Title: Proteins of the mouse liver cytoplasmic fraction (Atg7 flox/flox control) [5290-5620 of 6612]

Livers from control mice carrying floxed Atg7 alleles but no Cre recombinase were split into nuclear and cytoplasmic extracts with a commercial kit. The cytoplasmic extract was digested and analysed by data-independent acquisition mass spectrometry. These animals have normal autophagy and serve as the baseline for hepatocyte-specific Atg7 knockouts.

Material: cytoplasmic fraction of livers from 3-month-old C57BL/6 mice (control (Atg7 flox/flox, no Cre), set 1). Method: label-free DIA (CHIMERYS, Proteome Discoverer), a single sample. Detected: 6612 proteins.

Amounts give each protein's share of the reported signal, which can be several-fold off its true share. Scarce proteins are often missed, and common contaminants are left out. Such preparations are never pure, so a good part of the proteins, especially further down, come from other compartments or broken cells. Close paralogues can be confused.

symbol	protein_name	abundance (ppm)
Slc35d2	Nucleotide sugar transporter SLC35D2	0.8
Npm3	Nucleoplasmin-3	0.8
Ace	Angiotensin-converting enzyme	0.8
Pcmtd2	Protein-L-isoaspartate O-methyltransferase domain-containing protein 2	0.8
Nvl	Nuclear valosin-containing protein-like	0.8
Apobr	Apolipoprotein B receptor	0.8
Nckap1l	Nck-associated protein 1-like	0.8
P18525	Ig heavy chain V region 5-84	0.8
Axl	Tyrosine-protein kinase receptor UFO	0.8
Smpd3	Sphingomyelin phosphodiesterase 3	0.79
Apof	Apolipoprotein F	0.79
Pacs1	Phosphofurin acidic cluster sorting protein 1	0.79
Knop1	Lysine-rich nucleolar protein 1	0.79
Abhd18	Protein ABHD18	0.79
Rcbtb1	RCC1 and BTB domain-containing protein 1	0.79
Trmt2a	tRNA (uracil-5-)-methyltransferase homolog A	0.79
Ripk2	Receptor-interacting serine/threonine-protein kinase 2	0.79
Fkbp10	Peptidyl-prolyl cis-trans isomerase FKBP10	0.79
Ramac	RNA guanine-N7 methyltransferase activating subunit	0.78
Nedd1	Protein NEDD1	0.78
Tlr7	Toll-like receptor 7	0.78
Slc49a4	Solute carrier family 49 member 4	0.78
Garem1	GRB2-associated and regulator of MAPK protein	0.78
Ireb2	Iron-responsive element-binding protein 2	0.78
Spats2l	SPATS2-like protein	0.78
Mgmt	Methylated-DNA--protein-cysteine methyltransferase	0.78
Cpsf7	Cleavage and polyadenylation specificity factor subunit 7	0.78
Wdr59	GATOR2 complex protein WDR59	0.78
Dalrd3	DALR anticodon-binding domain-containing protein 3	0.78
Fundc1	FUN14 domain-containing protein 1	0.78
Dus1l	tRNA-dihydrouridine(16/17) synthase [NAD(P)(+)]-like	0.77
Pold1	DNA polymerase delta catalytic subunit	0.77
Fgd6	FYVE, RhoGEF and PH domain-containing protein 6	0.77
Fam177a1	Protein FAM177A1	0.77
Hycc1	Hyccin	0.77
Dpagt1	UDP-N-acetylglucosamine--dolichyl-phosphate N-acetylglucosaminephosphotransferase	0.77
Cnnm3	Metal transporter CNNM3	0.77
Ca5b	Carbonic anhydrase 5B, mitochondrial	0.77
Arl6	ADP-ribosylation factor-like protein 6	0.77
Znf326	DBIRD complex subunit ZNF326	0.77
Shb	SH2 domain-containing adapter protein B	0.77
Tsen54	tRNA-splicing endonuclease subunit Sen54	0.77
Tmem102	Transmembrane protein 102	0.76
Slc25a19	Mitochondrial thiamine pyrophosphate carrier	0.76
Egln1	Egl nine homolog 1	0.76
Phldb1	Pleckstrin homology-like domain family B member 1	0.76
Slc40a1	Ferroportin	0.76
Son	Protein SON	0.76
Entpd2	Ectonucleoside triphosphate diphosphohydrolase 2	0.76
Hps5	BLOC-2 complex member HPS5	0.76
Tsen2	tRNA-splicing endonuclease subunit Sen2	0.76
Dph2	2-(3-amino-3-carboxypropyl)histidine synthase subunit 2	0.75
Qsox2	Sulfhydryl oxidase 2	0.75
Ripor1	Rho family-interacting cell polarization regulator 1	0.75
Ppp3cb	Serine/threonine-protein phosphatase 2B catalytic subunit beta isoform	0.75
Lmnb2	Lamin-B2	0.75
Rngtt	mRNA-capping enzyme	0.75
Ncoa3	Nuclear receptor coactivator 3	0.75
Dhx57	Putative ATP-dependent RNA helicase DHX57	0.75
Ppfia2	Liprin-alpha-2	0.75
Ear2	Eosinophil cationic protein 2	0.75
Irf2bp2	Interferon regulatory factor 2-binding protein 2	0.75
Sun2	SUN domain-containing protein 2	0.75
Usp34	Ubiquitin carboxyl-terminal hydrolase 34	0.75
Kif3a	Kinesin-like protein KIF3A	0.75
Cep170b	Centrosomal protein of 170 kDa protein B	0.75
Nckipsd	NCK-interacting protein with SH3 domain	0.75
Rfc1	Replication factor C subunit 1	0.74
Fbln5	Fibulin-5	0.74
Magix	PDZ domain-containing protein MAGIX	0.74
Vamp5	Vesicle-associated membrane protein 5	0.74
Cacna2d1	Voltage-dependent calcium channel subunit alpha-2/delta-1	0.74
Gna14	Guanine nucleotide-binding protein subunit alpha-14	0.74
Wdr73	Integrator complex assembly factor WDR73	0.74
Csrp2	Cysteine and glycine-rich protein 2	0.73
Itpr3	Inositol 1,4,5-trisphosphate-gated calcium channel ITPR3	0.73
Rfesd	Rieske domain-containing protein	0.73
Rpia	Ribose-5-phosphate isomerase	0.73
Pbxip1	Pre-B-cell leukemia transcription factor-interacting protein 1	0.73
Cnrip1	CB1 cannabinoid receptor-interacting protein 1	0.73
Nudt13	NAD(P)H pyrophosphatase NUDT13, mitochondrial	0.73
Lrrc20	Leucine-rich repeat-containing protein 20	0.73
Tbc1d10a	TBC1 domain family member 10A	0.73
Sap18	Histone deacetylase complex subunit SAP18	0.73
Pcolce	Procollagen C-endopeptidase enhancer 1	0.73
Lamb1	Laminin subunit beta-1	0.73
Otud7b	OTU domain-containing protein 7B	0.73
Slc35a2	UDP-galactose translocator	0.73
Cmtm6	CKLF-like MARVEL transmembrane domain-containing protein 6	0.73
Fbxo9	F-box only protein 9	0.73
Smg9	Nonsense-mediated mRNA decay factor SMG9	0.72
Gltp	Glycolipid transfer protein	0.72
Itga8	Integrin alpha-8	0.72
Serpina7	Thyroxine-binding globulin	0.72
Spp2	Secreted phosphoprotein 24	0.72
Tmem104	Transmembrane protein 104	0.72
Skt	Sickle tail protein	0.72
Ppic	Peptidyl-prolyl cis-trans isomerase C	0.72
Thy1	Thy-1 membrane glycoprotein	0.71
Kifap3	Kinesin-associated protein 3	0.71
Ctu1	Cytoplasmic tRNA 2-thiolation protein 1	0.71
Repin1	DNA-binding protein REPIN1	0.71
Ak1	Adenylate kinase isoenzyme 1	0.71
Pcnp	PEST proteolytic signal-containing nuclear protein	0.71
Ints1	Integrator complex subunit 1	0.71
Scaf1	Splicing factor, arginine/serine-rich 19	0.71
Cdadc1	Cytidine and dCMP deaminase domain-containing protein 1	0.7
Pla2g4a	Cytosolic phospholipase A2	0.7
Ubl3	Ubiquitin-like protein 3	0.7
Slc1a4	Neutral amino acid transporter A	0.7
Pno1	RNA-binding protein PNO1	0.7
Tgfb1i1	Transforming growth factor beta-1-induced transcript 1 protein	0.7
Prkg1	cGMP-dependent protein kinase 1	0.7
Ehbp1l1	EH domain-binding protein 1-like protein 1	0.69
Gtpbp10	GTP-binding protein 10	0.69
Crym	Ketimine reductase mu-crystallin	0.69
Trip6	Thyroid receptor-interacting protein 6	0.69
Flcn	Folliculin	0.69
Yrdc	Threonylcarbamoyl-AMP synthase	0.69
Churc1	Protein Churchill	0.69
Ccdc12	Coiled-coil domain-containing protein 12	0.69
Gmeb2	Glucocorticoid modulatory element-binding protein 2	0.69
Rnaseh2b	Ribonuclease H2 subunit B	0.69
Atp6ap2	Renin receptor	0.69
Cobl	Protein cordon-bleu	0.68
Traf2	TNF receptor-associated factor 2	0.68
Gpkow	G-patch domain and KOW motifs-containing protein	0.68
Trim2	Tripartite motif-containing protein 2	0.68
Adam17	Disintegrin and metalloproteinase domain-containing protein 17	0.68
Wbp11	WW domain-binding protein 11	0.68
Ncor1	Nuclear receptor corepressor 1	0.68
Lyst	Lysosomal-trafficking regulator	0.68
Phgdh	D-3-phosphoglycerate dehydrogenase	0.68
Rsrc2	Arginine/serine-rich coiled-coil protein 2	0.67
Dcun1d2	DCN1-like protein 2	0.67
N4bp2l1	NEDD4-binding protein 2-like 1	0.67
Heph	Hephaestin	0.67
Fip1l1	Pre-mRNA 3'-end-processing factor FIP1	0.67
Ppp1r9b	Neurabin-2	0.67
Gpx7	Glutathione peroxidase 7	0.67
Rel	Proto-oncogene c-Rel	0.67
Mettl15	12S rRNA N(4)-cytidine methyltransferase METTL15	0.67
Bin3	Bridging integrator 3	0.67
Slc43a2	Large neutral amino acids transporter small subunit 4	0.67
Atg13	Autophagy-related protein 13	0.67
Yy1	Transcriptional repressor protein YY1	0.66
Cpeb2	Cytoplasmic polyadenylation element-binding protein 2	0.66
Erich5	Glutamate-rich protein 5	0.66
Stk39	STE20/SPS1-related proline-alanine-rich protein kinase	0.66
Hlcs	Biotin--protein ligase	0.66
Arel1	Apoptosis-resistant E3 ubiquitin protein ligase 1	0.66
Arhgef40	Rho guanine nucleotide exchange factor 40	0.66
Znf593	Zinc finger protein 593	0.66
Ulk1	Serine/threonine-protein kinase ULK1	0.66
Nsmaf	Protein FAN	0.66
Mtrfr	Mitochondrial translation release factor in rescue	0.65
Cwf19l2	CWF19-like protein 2	0.65
Hamp	Hepcidin	0.65
Casc3	Protein CASC3	0.65
Spp1	Osteopontin	0.65
Smad4	Mothers against decapentaplegic homolog 4	0.65
Gpatch8	G patch domain-containing protein 8	0.65
Klc3	Kinesin light chain 3	0.65
Tmem143	Transmembrane protein 143	0.65
Ecd	Protein ecdysoneless homolog	0.65
Dcaf10	DDB1- and CUL4-associated factor 10	0.65
P01807	Ig heavy chain V region X44	0.64
Tecpr1	Tectonin beta-propeller repeat-containing protein 1	0.64
Reln	Reelin	0.64
Zcchc17	Zinc finger CCHC domain-containing protein 17	0.64
Tmem63a	Mechanosensitive cation channel TMEM63A	0.64
Unk	RING finger protein unkempt homolog	0.64
Clcn7	H(+)/Cl(-) exchange transporter 7	0.64
Cpsf2	Cleavage and polyadenylation specificity factor subunit 2	0.63
B4gat1	Beta-1,4-glucuronyltransferase 1	0.63
Sema4a	Semaphorin-4A	0.63
Map2k5	Dual specificity mitogen-activated protein kinase kinase 5	0.63
Ugt2a2	UDP-glucuronosyltransferase 2A2	0.63
Pfdn1	Prefoldin subunit 1	0.63
Pelp1	Proline-, glutamic acid- and leucine-rich protein 1	0.63
Gnl3	Guanine nucleotide-binding protein-like 3	0.63
Ggt6	Glutathione hydrolase 6	0.63
Rpusd4	Pseudouridylate synthase RPUSD4, mitochondrial	0.63
Creb3l3	Cyclic AMP-responsive element-binding protein 3-like protein 3	0.63
Abhd17c	Alpha/beta hydrolase domain-containing protein 17C	0.63
Yod1	Ubiquitin thioesterase OTU1	0.63
Fer	Tyrosine-protein kinase Fer	0.63
Ubl7	Ubiquitin-like protein 7	0.62
Dph7	Diphthine methyltransferase	0.62
Pak1	Serine/threonine-protein kinase PAK 1	0.62
Cav1	Caveolin-1	0.62
Dnmt1	DNA (cytosine-5)-methyltransferase 1	0.62
Blzf1	Golgin-45	0.62
Sort1	Sortilin	0.62
Phf6	PHD finger protein 6	0.62
Smc4	Structural maintenance of chromosomes protein 4	0.62
Arhgef37	Rho guanine nucleotide exchange factor 37	0.62
Fam185a	Protein FAM185A	0.62
Tbc1d1	TBC1 domain family member 1	0.62
Sult1e1	Sulfotransferase 1E1	0.62
Edem2	ER degradation-enhancing alpha-mannosidase-like protein 2	0.61
Psip1	PC4 and SFRS1-interacting protein	0.61
Sap30bp	SAP30-binding protein	0.61
Taok1	Serine/threonine-protein kinase TAO1	0.61
Nfix	Nuclear factor 1 X-type	0.61
Slc9a1	Sodium/hydrogen exchanger 1	0.61
Arfrp1	ADP-ribosylation factor-related protein 1	0.61
Ctrb1	Chymotrypsinogen B	0.61
Efemp2	EGF-containing fibulin-like extracellular matrix protein 2	0.61
Gkap1	G kinase-anchoring protein 1	0.6
Pakap	PALM2-AKAP2 fusion protein	0.6
Ubr7	Putative E3 ubiquitin-protein ligase UBR7	0.6
Them6	Protein THEM6	0.6
Colec11	Collectin-11	0.6
Nrp1	Neuropilin-1	0.6
Txnip	Thioredoxin-interacting protein	0.6
Glrx2	Glutaredoxin-2, mitochondrial	0.6
Tes	Testin	0.6
Mnat1	CDK-activating kinase assembly factor MAT1	0.6
Helb	DNA helicase B	0.6
Serac1	Protein SERAC1	0.6
Arsg	Arylsulfatase G	0.6
Rtp3	Receptor-transporting protein 3	0.6
Abcc1	Multidrug resistance-associated protein 1	0.59
Plpp1	Phospholipid phosphatase 1	0.59
Trim3	Tripartite motif-containing protein 3	0.59
Cmip	C-Maf-inducing protein	0.59
Adprm	Manganese-dependent ADP-ribose/CDP-alcohol diphosphatase	0.59
Ints7	Integrator complex subunit 7	0.59
Tpst1	Protein-tyrosine sulfotransferase 1	0.59
Mcl1	Induced myeloid leukemia cell differentiation protein Mcl-1 homolog	0.59
P3h1	Prolyl 3-hydroxylase 1	0.59
Aig1	Androgen-induced gene 1 protein	0.59
Tox4	TOX high mobility group box family member 4	0.58
Mbnl1	Muscleblind-like protein 1	0.58
Prg4	Proteoglycan 4	0.58
Mmd	Monocyte to macrophage differentiation factor	0.58
Pde6d	Retinal rod rhodopsin-sensitive cGMP 3',5'-cyclic phosphodiesterase subunit delta	0.58
Katnal2	Katanin p60 ATPase-containing subunit A-like 2	0.58
Nelfe	Negative elongation factor E	0.58
Ampd3	AMP deaminase 3	0.58
Erbb3	Receptor tyrosine-protein kinase erbB-3	0.58
Eef1akmt4-Ece2	EEF1AKMT4-ECE2 readthrough transcript protein	0.57
Bnip2	BCL2/adenovirus E1B 19 kDa protein-interacting protein 2	0.57
Fgfr4	Fibroblast growth factor receptor 4	0.57
Casd1	N-acetylneuraminate (7)9-O-acetyltransferase	0.57
Gigyf1	GRB10-interacting GYF protein 1	0.57
Ip6k1	Inositol hexakisphosphate kinase 1	0.57
Hdac3	Histone deacetylase 3	0.57
Rgs3	Regulator of G-protein signaling 3	0.57
Bacc1	BPTF-associated chromatin complex component 1	0.57
Fcgr4	Low affinity immunoglobulin gamma Fc region receptor III-A	0.57
Pkd2	Polycystin-2	0.57
Emc9	ER membrane protein complex subunit 9	0.57
Prpf38a	Pre-mRNA-splicing factor 38A	0.57
Emcn	Endomucin	0.57
Ints4	Integrator complex subunit 4	0.57
Rassf8	Ras association domain-containing protein 8	0.57
Itgam	Integrin alpha-M	0.56
Reep4	Receptor expression-enhancing protein 4	0.56
Tuba8	Tubulin alpha-8 chain	0.56
Malsu1	Mitochondrial assembly of ribosomal large subunit protein 1	0.56
Gtpbp3	5-taurinomethyluridine-[tRNA] synthase subunit GTPB3, mitochondrial	0.56
Tmem165	Putative divalent cation/proton antiporter TMEM165	0.56
Wdr24	GATOR2 complex protein WDR24	0.56
Alas2	5-aminolevulinate synthase, erythroid-specific, mitochondrial	0.56
Fhl2	Four and a half LIM domains protein 2	0.56
Necab1	N-terminal EF-hand calcium-binding protein 1	0.56
Dqx1	ATP-dependent RNA helicase homolog DQX1	0.56
Rhob	Rho-related GTP-binding protein RhoB	0.55
Ppp1r18	Phostensin	0.55
Nf1	Neurofibromin	0.55
Ogfod2	2-oxoglutarate and iron-dependent oxygenase domain-containing protein 2	0.55
Trpc4ap	Short transient receptor potential channel 4-associated protein	0.55
F8a1	40-kDa huntingtin-associated protein	0.55
Cdk7	Cyclin-dependent kinase 7	0.55
Lysmd3	LysM and putative peptidoglycan-binding domain-containing protein 3	0.54
Fgfr1op2	FGFR1 oncogene partner 2 homolog	0.54
Cyth1	Cytohesin-1	0.54
Pomt1	Protein O-mannosyl-transferase 1	0.54
Pld1	Phospholipase D1	0.54
Eci3	Enoyl-CoA delta isomerase 3, peroxisomal	0.54
Naa38	N-alpha-acetyltransferase 38, NatC auxiliary subunit	0.54
RO60	RNA-binding protein Ro60	0.54
Thoc1	THO complex subunit 1	0.54
Fblim1	Filamin-binding LIM protein 1	0.54
Slc17a5	Sialin	0.54
Smarca2	SWI/SNF-related matrix-associated actin-dependent regulator of chromatin subfamily A member 2	0.54
Psd3	PH and SEC7 domain-containing protein 3	0.54
H2-Q8	H-2 class I histocompatibility antigen, Q8 alpha chain	0.54
Sugp1	SURP and G-patch domain-containing protein 1	0.54
Sdc2	Syndecan-2	0.54
Map3k11	Mitogen-activated protein kinase kinase kinase 11	0.54
Snx15	Sorting nexin-15	0.54
Mcrip1	Mapk-regulated corepressor-interacting protein 1	0.53
Rasal1	RasGAP-activating-like protein 1	0.53
Ppp1r37	Protein phosphatase 1 regulatory subunit 37	0.53
Vti1a	Vesicle transport through interaction with t-SNAREs homolog 1A	0.53
Nup133	Nuclear pore complex protein Nup133	0.53
Arf2	ADP-ribosylation factor 2	0.53
Tent4b	Terminal nucleotidyltransferase 4B	0.53
Mfsd10	Major facilitator superfamily domain-containing protein 10	0.53
Ogfod1	Prolyl 3-hydroxylase OGFOD1	0.53
Rnf141	RING finger protein 141	0.53
Slc25a47	Solute carrier family 25 member 47	0.53
Mettl3	N(6)-adenosine-methyltransferase catalytic subunit METTL3	0.53
Safb	Scaffold attachment factor B1	0.53
Pomt2	Protein O-mannosyl-transferase 2	0.53
Gatad2a	Transcriptional repressor p66 alpha	0.53
Gpx2	Glutathione peroxidase 2	0.52
Alg1	Chitobiosyldiphosphodolichol beta-mannosyltransferase	0.52
Arhgap27	Rho GTPase-activating protein 27	0.52
Mpv17l2	Mpv17-like protein 2	0.52
Setdb1	Histone-lysine N-methyltransferase SETDB1	0.52
Msrb3	Methionine-R-sulfoxide reductase B3, mitochondrial	0.52
Bcam	Basal cell adhesion molecule	0.52
Xpo6	Exportin-6	0.52
Mettl9	Protein-L-histidine N-pros-methyltransferase	0.52
Haus7	HAUS augmin-like complex subunit 7	0.52
Nup85	Nuclear pore complex protein Nup85	0.52
Tnip1	TNFAIP3-interacting protein 1	0.52
Crocc	Rootletin	0.52
Gca	Grancalcin	0.52
Nr2c2ap	Nuclear receptor 2C2-associated protein	0.52
Emilin1	EMILIN-1	0.52
Ggt1	Glutathione hydrolase 1 proenzyme	0.51
Cdk18	Cyclin-dependent kinase 18	0.51
Frmd8	FERM domain-containing protein 8	0.51
Mphosph6	M-phase phosphoprotein 6	0.51
Sec14l1	SEC14-like protein 1	0.51
Arhgap6	Rho GTPase-activating protein 6	0.51